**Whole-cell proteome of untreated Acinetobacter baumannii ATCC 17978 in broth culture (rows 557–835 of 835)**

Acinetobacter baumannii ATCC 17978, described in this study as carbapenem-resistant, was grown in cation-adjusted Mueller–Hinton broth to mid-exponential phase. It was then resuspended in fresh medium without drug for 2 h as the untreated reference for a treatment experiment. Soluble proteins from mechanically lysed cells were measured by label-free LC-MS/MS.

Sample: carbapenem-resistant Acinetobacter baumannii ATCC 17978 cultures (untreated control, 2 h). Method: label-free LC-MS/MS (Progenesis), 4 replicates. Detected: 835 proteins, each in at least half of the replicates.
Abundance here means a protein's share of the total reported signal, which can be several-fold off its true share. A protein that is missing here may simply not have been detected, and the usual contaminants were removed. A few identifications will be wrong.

Id	Protein	Abundance (ppm)
ABYAL1006	30S ribosomal protein S12	110
ABYAL2022	putative adenine-specific methylase	110
ABYAL0595	conserved hypothetical protein	110
ABYAL2777	conserved hypothetical protein	110
ABYAL1460	D-arabinose 5-phosphate isomerase	110
ABYAL0614	cysteine synthase B (O-acetylserine sulfhydrolase B)	110
ABYAL1384	ATP phosphoribosyltransferase	110
ABYAL1813	putative nucleoprotein/polynucleotide-associated enzyme	110
ABYAL2341	UDP-3-O-[3-hydroxylauroyl] glucosamine N-acyltransferase	110
ABYAL2701	conserved hypothetical protein	110
ABYAL2687	conserved hypothetical protein	110
ABYAL2628	glucose-inhibited division protein A	110
ABYAL1467	putative protein secretion efflux system, membrane fusion protein (hemolysin-type secretion transmembrane protein) (superfamily ABC, membrane)	110
ABYAL0322	conserved hypothetical protein	110
ABYAL3136	diaminopimelate epimerase	110
ABYAL0893	NADH dehydrogenase I chain G	110
ABYAL1225	dihydroorotase	110
ABYAL0934	fragment of 4.5S-RNP protein, GTP binding export factor, part of signal recognition particle with 4.5 RNA (part 2)	100
ABYAL3120	conserved hypothetical protein	100
ABYAL1936	Regulator of ribonuclease activity	100
ABYAL2264	2-dehydro-3-deoxyphosphooctonate aldolase	100
ABYAL2827	indole-3-glycerol phosphate synthase (IGPS)	100
ABYAL0909	conserved hypothetical protein	100
ABYAL2713	putative nitroreductase	100
ABYAL2976	conserved hypothetical protein	100
ABYAL1160	fragment of putative transcriptional regulator (part 2)	100
ABYAL3773	UDP-N-acetylmuramoyl-tripeptide--D-alanyl-D-alanine ligase (UDP-MurNAc-pentapeptide synthetase) (D-alanyl-D- alanine-adding enzyme)	99
ABYAL1145	esterase operon transcriptional regulator (LysR family)	99
ABYAL2789	methionine aminopeptidase	99
ABYAL3030	conserved hypothetical protein	99
ABYAL3774	UDP-N-acetylmuramoylalanyl-D-glutamate-2, 6-diaminopimelate ligase	98
ABYAL2937	putative fatty acid desaturase	96
ABYAL1473	7-Fe ferredoxin	95
ABYAL0643	phenylalanyl-tRNA synthetase, beta subunit	94
ABYAL2909	lipoprotein precursor	94
ABYAL3949	topoisomerase IV subunit B	94
ABYAL2934	conserved hypothetical protein	93
ABYAL3005	leader peptidase (signal peptidase I) , serine protease	93
ABYAL1828	conserved hypothetical protein	93
ABYAL0233	putative transposition helper protein	92
ABYAL1465	putative outer membrane efflux protein, type I secretion protein	91
ABYAL0618	GTP pyrophosphokinase (ATP:GTP 3'-pyrophosphotransferase) (ppGpp synthetase I) ((p)ppGpp synthetase)	91
ABYAL3920	cell division protein	90
ABYAL1639	Catalase hydroperoxidase II	90
ABYAL3701	succinylglutamic semialdehyde dehydrogenase	90
ABYAL3727	conserved hypothetical protein	90
ABYAL2714	conserved hypothetical protein	89
ABYAL1388	putative oxidoreductase, aldo/keto reductase family	89
ABYAL1947	co-chaperone protein (Hsc20), believed to be involved in assembly of Fe-S clusters	89
ABYAL3173	heat shock protein	88
ABYAL1199	ubiH protein, 2-octaprenyl-6-methoxyphynol hydroxylase, FAD/NAD(P)-binding	87
ABYAL0555	putative oxidoreductase protein	86
ABYAL0561	conserved hypothetical protein	86
ABYAL3033	bacterioferritin comigratory protein	85
ABYAL0479	coniferyl aldehyde dehydrogenase (CALDH)	85
ABYAL0576	putative minor lipoprotein	85
ABYAL3591	fragment of putative tRNA-i(6)A37 modification enzyme (MiaB) (part 2)	84
ABYAL2666	putative protein CsuD	83
ABYAL3887	putative two-component response regulator	83
ABYAL1464	putative lipopolysaccharide transport protein B (ABC superfamily, atp_bind) (LptB)	83
ABYAL1650	conserved hypothetical protein	82
ABYAL0519	bifunctional protein	82
ABYAL3538	fragment of guanine deaminase (part 2)	82
ABYAL1401	fragment of aspartate carbamoyltransferase, non-catalytic chain (Dihydroorotase-like protein) (part 1)	81
ABYAL2000	putative histidine triad family protein	81
ABYAL3334	type IV pilus biogenesis protein	80
ABYAL0535	type 4 fimbrial biogenesis protein	80
ABYAL3315	Threonine dehydratase catabolic	80
ABYAL3745	guanylate kinase	80
ABYAL3515	conserved hypothetical protein	80
ABYAL2694	conserved hypothetical protein	79
ABYAL1818	conserved hypothetical protein	79
ABYAL0813	putative sigma(54) modulation protein RpoX	78
ABYAL1738	phosphoribosylglycinamide formyltransferase 2	78
ABYAL3504	fragment of thioredoxin C-3 (part 2)	78
ABYAL0527	beta-N-acetyl-D-glucosaminidase	78
ABYAL2665	putative protein CsuE	77
ABYAL3700	succinylarginine dihydrolase	76
ABYAL1201	conserved hypothetical protein	76
ABYAL1831	chromosome partitioning protein	76
ABYAL3766	putative membrane protein (ComM)	76
ABYAL3171	conserved hypothetical protein	76
ABYAL2715	ATP-dependent RNA helicase (DEAD box)	76
ABYAL2826	anthranilate phosphoribosyltransferase	76
ABYAL3670	toluene tolerance efflux transporter (ABC superfamily, atp_bind)	75
ABYAL2903	lactoylglutathione lyase	75
ABYAL0158	conserved hypothetical protein	75
ABYAL3985	phosphoserine phosphatase	74
ABYAL3642	50S ribosomal protein L2	74
ABYAL1614	conserved hypothetical protein	74
ABYAL3757	glutamate synthase small chain	73
ABYAL2465	conserved hypothetical protein	73
ABYAL0463	transport protein Uup (ABC superfamily, atp_bind)	73
ABYAL3590	fragment of putative tRNA-i(6)A37 modification enzyme (MiaB) (part 1)	73
ABYAL3568	conserved hypothetical protein	73
ABYAL2305	conserved hypothetical protein	72
ABYAL0219	fragment of acyl-CoA synthetase (long-chain-fatty-acid--CoA ligase) (part 2)	72
ABYAL0264	response regulator (Global antibiotic and cyanide control protein, LuxR/UhpA family)	72
ABYAL1314	conserved hypothetical protein	72
ABYAL0474	conserved hypothetical protein	72
ABYAL3261	putative oxidoreductase/dehydrogenase	72
ABYAL0940	putative cell division protein (ZipA-like)	72
ABYAL2321	conserved hypothetical protein	71
ABYAL3366	conserved hypothetical protein	71
ABYAL1847	uracil-DNA glycosylase	70
ABYAL1803	tRNA (uracil-5-)-methyltransferase	70
ABYAL2620	fragment of replicative DNA helicase	70
ABYAL0379	polyphosphate-AMP phosphotransferase	70
ABYAL3735	16S rRNA processing protein	69
ABYAL2064	acetoacetyl-CoA transferase, beta subunit	69
ABYAL2586	conserved hypothetical protein	68
ABYAL2922	putative protease (SohB)	68
ABYAL1832	chromosome partitioning protein	68
ABYAL2974	conserved hypothetical protein	68
ABYAL0075	putative Amylovoran biosynthesis glycosyltransferase amsD	67
ABYAL1952	repressor of the iscRSUA operon, involved in assembly of Fe-S clusters	66
ABYAL3939	conserved hypothetical protein	65
ABYAL2075	3-hydroxybutyrate dehydrogenase	65
ABYAL3744		65
ABYAL2718	sigma H (sigma 32) factor of RNA polymerase	64
ABYAL1621	3-methylglutaconyl-CoA hydratase	64
ABYAL2947	conserved hypothetical protein	64
ABYAL2959	putative pseudouridine synthase	64
ABYAL2815	conserved hypothetical protein	63
ABYAL2289	putative sugar kinase protein	62
ABYAL1390	conserved hypothetical protein	62
ABYAL1830	glucose-inhibited division protein B (methyltransferase)	62
ABYAL0956	conserved hypothetical protein	61
ABYAL0364	ribosome-binding factor A	61
ABYAL0058	nicotinate-nucleotide pyrophosphorylase (quinolinate phosphoribosyltransferase)	60
ABYAL2626	transcriptional factor	59
ABYAL3759	conserved hypothetical protein	59
ABYAL3799	fatty acyl-CoA reductase (hexadecanal dehydrogenase,acylating)	59
ABYAL2023	chorismate synthase	59
ABYAL3903	pyridoxamine 5'-phosphate oxidase (acts also on pyridoxine phosphate and pyridoxine)	59
ABYAL0953	putative ribosomal large subunit pseudouridine synthase B (Pseudouridylate synthase) (Uracil hydrolyase)	58
ABYAL1739	conserved hypothetical protein	58
ABYAL0846	quinolinate synthetase A	58
ABYAL0146	conserved hypothetical protein	57
ABYAL3509	putative pyridine nucleotide-disulfide oxidoreductase, class I	57
ABYAL3663	conserved hypothetical protein	57
ABYAL1065	putative homocysteine S-methyltransferase family protein	57
ABYAL1184	glutamate dehydrogenase, NADP-specific	56
ABYAL2743	putative inorganic polyphosphate/ATP-NAD kinase (Poly(P)/ATP NAD kinase)(PpnK)	56
ABYAL3914	dihydrolipoamide S-acetyltransferase, E2 component of the pyruvate dehydrogenase complex	56
ABYAL3965	conserved hypothetical protein	55
ABYAL3932	conserved hypothetical protein	55
ABYAL2914	putative transferase	54
ABYAL3391	conserved hypothetical protein	54
ABYAL0451	protein chain initiation factor IF-1	54
ABYAL3892	acetyl-CoA synthetase	54
ABYAL3963	fragment of gamma-glutamate-cysteine ligase (part 1)	53
ABYAL3137	diaminopimelate decarboxylase	52
ABYAL3113	putative lipid A biosynthesis lauroyl acyltransferase	52
ABYAL2999	pyridoxal phosphate biosynthetic protein	52
ABYAL1851	cytidylate kinase (cytidine monophosphate (CMP) kinase)	52
ABYAL3589	putative lytic murein transglycosylase, soluble (Slt)	52
ABYAL0565	conserved hypothetical protein	51
ABYAL1711	conserved hypothetical protein	51
ABYAL2723	conserved hypothetical protein	51
ABYAL2698	putative O-sialoglycoprotein endopeptidase gcp	50
ABYAL0402	magnesium and cobalt efflux protein	50
ABYAL2799	putative 4-carboxymuconolactone decarboxylase	49
ABYAL0986	phosphopantetheine adenylyltransferase	49
ABYAL0465	putative Zn-dependent oxidoreductase	49
ABYAL0817	Histidinol dehydrogenase (HDH)	48
ABYAL1759	glutamate/aspartate transport protein (ABC superfamily, atp_bind)	48
ABYAL1991	Secretion protein HlyD	46
ABYAL2648	L-sorbosone dehydrogenase	46
ABYAL0373	bifunctional protein	46
ABYAL1798	conserved hypothetical protein	46
ABYAL2828	conserved hypothetical protein	46
ABYAL2997	putative L-allo-threonine dehydrogenase, NADP+-dependent (other substrates include L-serine, D-serine, D-threonine and 3-hydroxyisobutyrate)	46
ABYAL3430	conserved hypothetical protein	45
ABYAL2917	fragment of tRNA (5-methylaminomethyl-2-thiouridylate)-methyltransferase (part 2)	44
ABYAL3907	conserved hypothetical protein	44
ABYAL2951	conserved hypothetical protein	43
ABYAL0982	ribosomal large subunit pseudouridine synthase D (Pseudouridylate synthase) (Uracil hydrolyase)	43
ABYAL0273	UDP-N-acetylmuramoylalanine-D-glutamate ligase	43
ABYAL2475	UDP-N-acetylenolpyruvoylglucosamine reductase, FAD-binding	41
ABYAL1402	fragment of aspartate carbamoyltransferase, non-catalytic chain (Dihydroorotase-like protein) (part 2)	41
ABYAL3712	putative partition-related protein	41
ABYAL1406	tRNA(guanine-7)methyltransferase	40
ABYAL3582	conserved hypothetical protein	40
ABYAL0812	RNA polymerase sigma-54 factor	40
ABYAL2833	GTP cyclohydrolase I	40
ABYAL3964	conserved hypothetical protein	40
ABYAL3337	twitching motility protein	39
ABYAL3522	conserved hypothetical protein	39
ABYAL1840	conserved hypothetical protein	38
ABYAL2389	conserved hypothetical protein	38
ABYAL2821	putative peptidase	37
ABYAL3598	tryptophan repressor binding protein	37
ABYAL0398	general secretion pathway protein G	36
ABYAL3241	conserved hypothetical protein	36
ABYAL1548	conserved hypothetical protein	36
ABYAL3897	xenobiotic reductase	35
ABYAL1026	deoxyuridine 5'-triphosphate nucleotidohydrolase	35
ABYAL0299	putative general secretion pathway protein	35
ABYAL3196	cell division protein	35
ABYAL0054	ribonuclease PH (RNase PH), tRNA nucleotidyltransferase	34
ABYAL1742	conserved hypothetical protein	34
ABYAL0942	bacterioferritin	33
ABYAL4066	16S rRNA m5C967 SAM-dependent methyltransferase	33
ABYAL0905	putative transcriptional regulator (LysR family)	33
ABYAL1077	putative acyl-CoA thioester hydrolase	33
ABYAL0597	aconitate hydratase 1	32
ABYAL0521	thermoresistant gluconokinase (Gluconate kinase)	32
ABYAL3931	catabolite repression control protein	32
ABYAL1945	[2FE-2S] ferredoxin, electron carrer protein, believed to be involved in assembly of Fe-S clusters	31
ABYAL3198	putative RNA-binding protein	31
ABYAL0662	conserved hypothetical protein	31
ABYAL0259	putative periplasmic carboxyl-terminal protease	30
ABYAL2988	conserved hypothetical protein	30
ABYAL1037	twitching motility protein	30
ABYAL0502	putative protein controls HAP (6-N-hydroxylaminopurine) mutagenesis (Ham1)	30
ABYAL2733	aminoacyl-histidine dipeptidase (peptidase D)	30
ABYAL0921	putative ATP-binding protein	30
ABYAL1188	fragment of DNA-binding ATP-dependent protease La (part 2)	29
ABYAL3011	L-aspartate oxidase (quinolinate synthetase B)	29
ABYAL1558	putative acetyltransferase	29
ABYAL0976	outer-membrane lipoprotein precursor	28
ABYAL1189	fragment of DNA-binding ATP-dependent protease La (part 1)	28
ABYAL3451	bifunctional protein	27
ABYAL2804	conserved hypothetical protein	27
ABYAL1619	putative Hydroxymethylglutaryl-CoA lyase (HMG-CoA lyase) (HL) (3- hydroxy-3-methylglutarate-CoA lyase)(MvaB-like)	26
ABYAL1036	twitching motility protein	26
ABYAL0081	fragment of putative UDP-glucose 6-dehydrogenase (Ugd) (Udg) (part 2)	25
ABYAL3808	conserved hypothetical protein	25
ABYAL3552	putative lipoprotein precursor	24
ABYAL3746	RNA polymerase, omega subunit	24
ABYAL0349	protein used in recombination and DNA repair	24
ABYAL3652	putative GTPase, involved in coordination of cell cycle (EngB)	24
ABYAL2288	putative ferrisiderophore receptor protein, TonB dependent	23
ABYAL0609	conserved hypothetical protein	23
ABYAL2926	putative phosphate transporter (ABC superfamily, peri-bind)	23
ABYAL3722	conserved hypothetical protein	23
ABYAL3596	conserved hypothetical protein	23
ABYAL2001	conserved hypothetical protein	22
ABYAL2386	3-dehydroquinate dehydratase, type II	22
ABYAL1461	3-Deoxy-D-manno-octulosonate 8-phosphate (KDO 8-P) phosphatase	20
ABYAL0419	conserved hypothetical protein	20
ABYAL2292	cytochrome d terminal oxidase, polypeptide subunit I	19
ABYAL0311	DNA-directed RNA polymerase beta' chain (Transcriptase beta' chain) (RNA polymerase beta' subunit)	19
ABYAL0882	ribonucleoside diphosphate reductase, alpha subunit	19
ABYAL1161	fragment of putative transcriptional regulator (part 1)	19
ABYAL2689	putative Methylmalonate-semialdehyde dehydrogenase (MmsA-like)	19
ABYAL0412	conserved hypothetical protein	18
ABYAL0242	conserved hypothetical protein	18
ABYAL0627	conserved hypothetical protein	18
ABYAL0622	poly(A) polymerase I (PAP)	18
ABYAL2345	1-deoxy-d-xylulose 5-phosphate reductoisomerase	18
ABYAL3648	putative cystathionine beta-lyase, PLP-dependent (beta-cystathionase) (MetC)	17
ABYAL1223	putative TonB-dependent siderophore receptor precursor	17
ABYAL0371	conserved hypothetical protein	17
ABYAL1728	glutaminase-asparaginase	16
ABYAL0007	putative transport protein (ABC superfamily, atp_bind)	16
ABYAL2356	2C-methyl-D-erythritol 2,4-cyclodiphosphate synthase	16
ABYAL4007	Histidine ammonia-lyase (Histidase)	15
ABYAL3321	putative nitroreductase	14
ABYAL0231	fragment of transposase (part 1)	14
ABYAL0427	putative very-long-chain acyl-CoA synthetase	13
ABYAL0407	conserved hypothetical protein	13
ABYAL2745	conserved hypothetical protein	13
ABYAL3456	conserved hypothetical protein	13
p2ABYAL0010	[Acinetobacter baumannii ATCC 17978]	13
ABYAL2695	conserved hypothetical protein	12
ABYAL4055	putative RND efflux membrane fusion protein precursor	12
ABYAL0914	putative multidrug resistance efflux pump	11
ABYAL0571	putative outer membrane protein precursor	10
ABYAL3378	fragment of putative 3-hydroxybutyryl-CoA epimerase (part 2)	9.3
ABYAL3933	conserved hypothetical protein	9
ABYAL3327	conserved hypothetical protein	9
ABYAL0004	DNA gyrase, subunit B (type II topoisomerase)	8.5
ABYAL0623		8.2
ABYAL0284	transcriptional repressor for high affinity phosphate uptake	6.5
ABYAL3560	conserved hypothetical protein	6.5
ABYAL0171	membrane-bound ATP synthase, F0 sector, subunit a, important for FO assembly	6.1
ABYAL1624	putative transcriptional regulator (TetR family)	3.4